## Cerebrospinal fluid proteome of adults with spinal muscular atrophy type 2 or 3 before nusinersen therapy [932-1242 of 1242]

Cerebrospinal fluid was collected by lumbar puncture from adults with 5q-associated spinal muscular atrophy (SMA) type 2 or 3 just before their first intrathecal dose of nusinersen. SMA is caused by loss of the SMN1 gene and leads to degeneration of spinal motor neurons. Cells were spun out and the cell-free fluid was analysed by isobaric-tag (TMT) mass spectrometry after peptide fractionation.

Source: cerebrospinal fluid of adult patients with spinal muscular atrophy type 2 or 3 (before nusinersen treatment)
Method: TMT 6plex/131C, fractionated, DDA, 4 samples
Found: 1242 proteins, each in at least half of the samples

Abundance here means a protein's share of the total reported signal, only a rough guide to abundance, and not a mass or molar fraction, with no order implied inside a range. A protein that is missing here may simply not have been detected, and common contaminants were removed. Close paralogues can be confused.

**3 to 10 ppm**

| symbol | description |
| --- | --- |
| ACAN | Aggrecan core protein |
| ACE | Angiotensin-converting enzyme |
| ADAM10 | Disintegrin and metalloproteinase domain-containing protein 10 |
| ADAM17 | Disintegrin and metalloproteinase domain-containing protein 17 |
| ADAMTSL3 | ADAMTS-like protein 3 |
| ADGRB3 | Adhesion G protein-coupled receptor B3 |
| ADIPOQ | Adiponectin |
| ANTXR1 | Anthrax toxin receptor 1 |
| ANXA2/ANXA2P2 | Annexin A2 |
| APOF | Apolipoprotein F |
| APOM | Apolipoprotein M |
| ARHGDIA | Rho GDP-dissociation inhibitor 1 |
| ATP1A1 | Sodium/potassium-transporting ATPase subunit alpha-1 |
| ATP6AP1 | V-type proton ATPase subunit S1 |
| B3GNT9 | UDP-GlcNAc:betaGal beta-1,3-N-acetylglucosaminyltransferase 9 |
| B4GALNT1 | Beta-1,4 N-acetylgalactosaminyltransferase 1 |
| B4GALNT4 | N-acetyl-beta-glucosaminyl-glycoprotein 4-beta-N-acetylgalactosaminyltransferase 1 |
| B4GALT3 | Beta-1,4-galactosyltransferase 3 |
| BACE1 | Beta-secretase 1 |
| C4BPB | C4b-binding protein beta chain |
| CCER2 | Coiled-coil domain-containing glutamate-rich protein 2 |
| CD177 | CD177 antigen |
| CD200 | OX-2 membrane glycoprotein |
| CD58 | Lymphocyte function-associated antigen 3 |
| CD81 | CD81 antigen |
| CDH4 | Cadherin-4 |
| CEL | Bile salt-activated lipase |
| CETP | Cholesteryl ester transfer protein |
| CFHR3 | Complement factor H-related protein 3 |
| CHST1 | Carbohydrate sulfotransferase 1 |
| CLMP | CXADR-like membrane protein |
| COL11A1 | Collagen alpha-1(XI) chain |
| COL21A1 | Collagen alpha-1(XXI) chain |
| CPAMD8 | C3 and PZP-like alpha-2-macroglobulin domain-containing protein 8 |
| CPXM1 | Probable carboxypeptidase X1 |
| CRELD2 | Protein disulfide isomerase CRELD2 |
| CXCL16 | C-X-C motif chemokine 16 |
| DIPK2B | Divergent protein kinase domain 2B |
| EEF1A1/EEF1A1P5/EEF1A2 | Elongation factor 1-alpha 1 |
| EFNA1 | Ephrin-A1 |
| EGFR | Epidermal growth factor receptor |
| EMILIN2 | EMILIN-2 |
| EPDR1 | Mammalian ependymin-related protein 1 |
| ERBB3 | Receptor tyrosine-protein kinase erbB-3 |
| ERBB4 | Receptor tyrosine-protein kinase erbB-4 |
| FABP3 | Fatty acid-binding protein, heart |
| FABP4 | Fatty acid-binding protein, adipocyte |
| FTH1 | Ferritin heavy chain |
| GAL3ST4 | Galactose-3-O-sulfotransferase 4 |
| GALC | Galactocerebrosidase |
| GALNT11 | Polypeptide N-acetylgalactosaminyltransferase 11 |
| GALNT15 | Polypeptide N-acetylgalactosaminyltransferase 15 |
| GALNT17 | Polypeptide N-acetylgalactosaminyltransferase 17 |
| GDI2 | Rab GDP dissociation inhibitor beta |
| GLA | Alpha-galactosidase A |
| GNB2/GNB4 | Guanine nucleotide-binding protein G(I)/G(S)/G(T) subunit beta-2 |
| GPC4 | Glypican-4 |
| GPNMB | Transmembrane glycoprotein NMB |
| GPR37L1 | G-protein coupled receptor 37-like 1 |
| GSTP1 | Glutathione S-transferase P |
| GUSB | Beta-glucuronidase |
| HLA-C | HLA class I histocompatibility antigen, C alpha chain |
| HPRT1 | Hypoxanthine-guanine phosphoribosyltransferase |
| HS6ST1 | Heparan-sulfate 6-O-sulfotransferase 1 |
| HSPA2 | Heat shock-related 70 kDa protein 2 |
| HYAL1 | Hyaluronidase-1 |
| IDH1 | Isocitrate dehydrogenase [NADP] cytoplasmic |
| IGFBP4 | Insulin-like growth factor-binding protein 4 |
| IGHV1-46 | Immunoglobulin heavy variable 1-46 |
| IGHV1-8 | Immunoglobulin heavy variable 1-8 |
| IGHV3-64 | Immunoglobulin heavy variable 3-64 |
| IMPA1 | Inositol monophosphatase 1 |
| ISLR2 | Immunoglobulin superfamily containing leucine-rich repeat protein 2 |
| ITGB1 | Integrin beta-1 |
| JAG1 | Protein jagged-1 |
| JAM3 | Junctional adhesion molecule C |
| KIAA0319L | Dyslexia-associated protein KIAA0319-like protein |
| LAMC3 | Laminin subunit gamma-3 |
| LDLR | Low-density lipoprotein receptor |
| LGI1 | Leucine-rich glioma-inactivated protein 1 |
| LILRA2 | Leukocyte immunoglobulin-like receptor subfamily A member 2 |
| LIPA | Lysosomal acid lipase/cholesteryl ester hydrolase |
| LOXL3 | Lysyl oxidase homolog 3 |
| LRP11 | Low-density lipoprotein receptor-related protein 11 |
| LY75 | Lymphocyte antigen 75 |
| MAMDC2 | MAM domain-containing protein 2 |
| MAN2B2 | Epididymis-specific alpha-mannosidase |
| MANEAL | Glycoprotein endo-alpha-1,2-mannosidase-like protein |
| MARCO | Macrophage receptor MARCO |
| MATN3 | Matrilin-3 |
| MDGA1 | MAM domain-containing glycosylphosphatidylinositol anchor protein 1 |
| METRN | Meteorin |
| MGAT2 | Alpha-1,6-mannosyl-glycoprotein 2-beta-N-acetylglucosaminyltransferase |
| MT1X/MT2A/MT1G/… | Metallothionein-1X |
| MXRA8 | Matrix remodeling-associated protein 8 |
| MYH6/MYH7/MYH16 | Myosin-6 |
| NAGA | Alpha-N-acetylgalactosaminidase |
| NAGLU | Alpha-N-acetylglucosaminidase |
| NECTIN2 | Nectin-2 |
| NECTIN3 | Nectin-3 |
| NELL1 | Protein kinase C-binding protein NELL1 |
| NLGN3 | Neuroligin-3 |
| NOTCH2 | Neurogenic locus notch homolog protein 2 |
| NRGN | Neurogranin |
| OLFML2B | Olfactomedin-like protein 2B |
| PCDH19 | Protocadherin-19 |
| PDGFB | Platelet-derived growth factor subunit B |
| PFN2 | Profilin-2 |
| PIANP | PILR alpha-associated neural protein |
| PLXNB3 | Plexin-B3 |
| PODN | Podocan |
| PPBP | Platelet basic protein |
| PPP5C | Serine/threonine-protein phosphatase 5 |
| PREP | Prolyl endopeptidase |
| PRKAR1A | cAMP-dependent protein kinase type I-alpha regulatory subunit |
| PROZ | Vitamin K-dependent protein Z |
| PRRT3 | Proline-rich transmembrane protein 3 |
| PSAT1 | Phosphoserine aminotransferase |
| PTPRJ | Receptor-type tyrosine-protein phosphatase eta |
| PTPRT | Receptor-type tyrosine-protein phosphatase T |
| RAC2/RAC1/RAC3 | Ras-related C3 botulinum toxin substrate 2 |
| RBP3 | Retinol-binding protein 3 |
| RCN1 | Reticulocalbin-1 |
| RFNG | Beta-1,3-N-acetylglucosaminyltransferase radical fringe |
| ROBO4 | Roundabout homolog 4 |
| S100A4 | Protein S100-A4 |
| SCUBE1 | Signal peptide, CUB and EGF-like domain-containing protein 1 |
| SEMA3A | Semaphorin-3A |
| SEMA4C | Semaphorin-4C |
| SFRP1 | Secreted frizzled-related protein 1 |
| SFRP2 | Secreted frizzled-related protein 2 |
| SH3BGRL3 | SH3 domain-binding glutamic acid-rich-like protein 3 |
| SHISA6 | Protein shisa-6 |
| SIGLEC1 | Sialoadhesin |
| SLITRK3 | SLIT and NTRK-like protein 3 |
| SPINT2 | Kunitz-type protease inhibitor 2 |
| SPRN | Shadow of prion protein |
| ST13/ST13P4/ST13P5 | Hsc70-interacting protein |
| ST3GAL6 | Type 2 lactosamine alpha-2,3-sialyltransferase |
| STAB1 | Stabilin-1 |
| SULF2 | Extracellular sulfatase Sulf-2 |
| THSD4 | Thrombospondin type-1 domain-containing protein 4 |
| TM9SF3 | Transmembrane 9 superfamily member 3 |
| TMEM132B | Transmembrane protein 132B |
| TMEM132E | Transmembrane protein 132E |
| TNC | Tenascin |
| TREM2 | Triggering receptor expressed on myeloid cells 2 |
| TXNDC5 | Thioredoxin domain-containing protein 5 |
| VLDLR | Very low-density lipoprotein receptor |
| VWA1 | von Willebrand factor A domain-containing protein 1 |

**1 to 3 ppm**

| gene name | name |
| --- | --- |
| ABHD14A | Protein ABHD14A |
| ACHE | Acetylcholinesterase |
| ACYP1 | Acylphosphatase-1 |
| ADAMTSL4 | ADAMTS-like protein 4 |
| ADGRL2 | Adhesion G protein-coupled receptor L2 |
| ATRNL1 | Attractin-like protein 1 |
| BMP7 | Bone morphogenetic protein 7 |
| CAMK2G | Calcium/calmodulin-dependent protein kinase type II subunit gamma |
| CAP2 | Adenylyl cyclase-associated protein 2 |
| CD84 | SLAM family member 5 |
| CDH22 | Cadherin-22 |
| CDH23 | Cadherin-23 |
| CHST14 | Carbohydrate sulfotransferase 14 |
| CNPY2 | Protein canopy homolog 2 |
| COL15A1 | Collagen alpha-1(XV) chain |
| COL5A2 | Collagen alpha-2(V) chain |
| COLEC11 | Collectin-11 |
| CSTB | Cystatin-B |
| CYRIB | CYFIP-related Rac1 interactor B |
| DBH | Dopamine beta-hydroxylase |
| DNM1 | Dynamin-1 |
| DPP10 | Inactive dipeptidyl peptidase 10 |
| DPP4 | Dipeptidyl peptidase 4 |
| DPYSL2 | Dihydropyrimidinase-related protein 2 |
| DRAXIN | Draxin |
| EEF2 | Elongation factor 2 |
| EMILIN3 | EMILIN-3 |
| ENG | Endoglin |
| ENOPH1 | Enolase-phosphatase E1 |
| ERLEC1 | Endoplasmic reticulum lectin 1 |
| EXT1 | Exostosin-1 |
| EZR | Ezrin |
| FAM171A1 | Protein FAM171A1 |
| FKRP | Ribitol 5-phosphate transferase FKRP |
| GLO1 | Lactoylglutathione lyase |
| GPC5 | Glypican-5 |
| GPC6 | Glypican-6 |
| GPR37 | Prosaposin receptor GPR37 |
| GRIA2 | Glutamate receptor 2 |
| HK1 | Hexokinase-1 |
| HLA-B | HLA class I histocompatibility antigen, B alpha chain |
| ICAM1 | Intercellular adhesion molecule 1 |
| ICAM2 | Intercellular adhesion molecule 2 |
| IGFBPL1 | Insulin-like growth factor-binding protein-like 1 |
| IGHV1-69-2 | Immunoglobulin heavy variable 1-69-2 |
| IGKV6D-21/IGKV6D-41 | Immunoglobulin kappa variable 6D-21 |
| IGLV1-36 | Immunoglobulin lambda variable 1-36 |
| KCTD12 | BTB/POZ domain-containing protein KCTD12 |
| KIAA0319 | Dyslexia-associated protein KIAA0319 |
| LEFTY2/LEFTY1 | Left-right determination factor 2 |
| LRFN2 | Leucine-rich repeat and fibronectin type-III domain-containing protein 2 |
| LRRC4 | Leucine-rich repeat-containing protein 4 |
| MARCKSL1 | MARCKS-related protein |
| MOXD1 | DBH-like monooxygenase protein 1 |
| MXRA7 | Matrix-remodeling-associated protein 7 |
| NAXE | NAD(P)H-hydrate epimerase |
| NENF | Neudesin |
| NLGN4X/NLGN4Y | Neuroligin-4, X-linked |
| NSF | Vesicle-fusing ATPase |
| OSCAR | Osteoclast-associated immunoglobulin-like receptor |
| PALM | Paralemmin-1 |
| PBXIP1 | Pre-B-cell leukemia transcription factor-interacting protein 1 |
| PDIA6 | Protein disulfide-isomerase A6 |
| PLAUR | Urokinase plasminogen activator surface receptor |
| PON2 | Serum paraoxonase/arylesterase 2 |
| RAB4B | Ras-related protein Rab-4B |
| RIDA | 2-iminobutanoate/2-iminopropanoate deaminase |
| RNH1 | Ribonuclease inhibitor |
| SELENOF | Selenoprotein F |
| SEMA3E | Semaphorin-3E |
| SEMA6B | Semaphorin-6B |
| SEMA6C | Semaphorin-6C |
| SLC5A5 | Sodium/iodide cotransporter |
| SMPD1 | Sphingomyelin phosphodiesterase |
| STMN3 | Stathmin-3 |
| TMED4 | Transmembrane emp24 domain-containing protein 4 |
| TUBB4B/TUBB4A | Tubulin beta-4B chain |
| UBE2L3 | Ubiquitin-conjugating enzyme E2 L3 |
| VCL | Vinculin |
| VIT | Vitrin |
| WBP2 | WW domain-binding protein 2 |
| WNT6 | Protein Wnt-6 |
| YWHAH | 14-3-3 protein eta |

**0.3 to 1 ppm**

| gene | protein name |
| --- | --- |
| ADAMDEC1 | ADAM DEC1 |
| ANXA1 | Annexin A1 |
| APMAP | Adipocyte plasma membrane-associated protein |
| AQP1 | Aquaporin-1 |
| ASTN1 | Astrotactin-1 |
| C1GALT1 | Glycoprotein-N-acetylgalactosamine 3-beta-galactosyltransferase 1 |
| CAPZA1 | F-actin-capping protein subunit alpha-1 |
| CHST3 | Carbohydrate sulfotransferase 3 |
| CLIC6 | Chloride intracellular channel protein 6 |
| CPD | Carboxypeptidase D |
| DCHS1 | Protocadherin-16 |
| DLK2 | Protein delta homolog 2 |
| ECRG4 | Augurin |
| EFNB2 | Ephrin-B2 |
| EGFLAM | Pikachurin |
| FIBIN | Fin bud initiation factor homolog |
| FNDC1 | Fibronectin type III domain-containing protein 1 |
| FREM2 | FRAS1-related extracellular matrix protein 2 |
| FUT11 | GDP-fucose protein O-fucosyltransferase 4 |
| GFRA3 | GDNF family receptor alpha-3 |
| GGT7 | Glutathione hydrolase 7 |
| HAPLN4 | Hyaluronan and proteoglycan link protein 4 |
| HSP90AB1 | Heat shock protein HSP 90-beta |
| IL1RAPL1 | Interleukin-1 receptor accessory protein-like 1 |
| INAFM1 | Putative transmembrane protein INAFM1 |
| JAG2 | Protein jagged-2 |
| LAMA3 | Laminin subunit alpha-3 |
| LOXL1 | Lysyl oxidase homolog 1 |
| LRIG2 | Leucine-rich repeats and immunoglobulin-like domains protein 2 |
| LTA4H | Leukotriene A-4 hydrolase |
| MFRP | Membrane frizzled-related protein |
| NOMO3/NOMO1/NOMO2 | BOS complex subunit NOMO3 |
| NRG3 | Pro-neuregulin-3, membrane-bound isoform |
| NUDT3 | Diphosphoinositol polyphosphate phosphohydrolase 1 |
| NUDT5 | ADP-sugar pyrophosphatase |
| PAPPA2 | Pappalysin-2 |
| PCDH12 | Protocadherin-12 |
| PCDHA6 | Protocadherin alpha-6 |
| PCP4 | Calmodulin regulator protein PCP4 |
| PCSK5 | Proprotein convertase subtilisin/kexin type 5 |
| PITPNA | Phosphatidylinositol transfer protein alpha isoform |
| PLXNA2 | Plexin-A2 |
| PRRT2 | Proline-rich transmembrane protein 2 |
| PTMA | Prothymosin alpha |
| PTPRN2 | Receptor-type tyrosine-protein phosphatase N2 |
| RTN4RL1 | Reticulon-4 receptor-like 1 |
| SDK1 | Protein sidekick-1 |
| SEL1L | Protein sel-1 homolog 1 |
| SNCG | Gamma-synuclein |
| STC1 | Stanniocalcin-1 |
| STX12 | Syntaxin-12 |
| SVEP1 | Sushi, von Willebrand factor type A, EGF and pentraxin domain-containing protein 1 |
| TBCA | Tubulin-specific chaperone A |
| TPT1 | Translationally-controlled tumor protein |
| TUBA1B/TUBA1A | Tubulin alpha-1B chain |
| UBE2V2/UBE2V1 | Ubiquitin-conjugating enzyme E2 variant 2 |
| WFDC1 | WAP four-disulfide core domain protein 1 |
| WIF1 | Wnt inhibitory factor 1 |

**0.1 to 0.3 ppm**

| gene name | protein |
| --- | --- |
| AKR1A1 | Aldo-keto reductase family 1 member A1 |
| ANXA6 | Annexin A6 |
| BMP1 | Bone morphogenetic protein 1 |
| CRB2 | Protein crumbs homolog 2 |
| DSP | Desmoplakin |
| DTD1 | D-aminoacyl-tRNA deacylase 1 |
| EMILIN1 | EMILIN-1 |
| F7 | Coagulation factor VII |
| GFAP | Glial fibrillary acidic protein |
| HEPH | Hephaestin |
| INHBA | Inhibin beta A chain |
| KDR | Vascular endothelial growth factor receptor 2 |
| KREMEN1 | Kremen protein 1 |
| S100A8 | Protein S100-A8 |
| TENM1 | Teneurin-1 |
| TENM2 | Teneurin-2 |
| XYLT2 | Xylosyltransferase 2 |

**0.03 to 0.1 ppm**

| gene name | name |
| --- | --- |
| CD93 | Complement component C1q receptor |
| FUT8 | Alpha-(1,6)-fucosyltransferase |
| PECAM1 | Platelet endothelial cell adhesion molecule |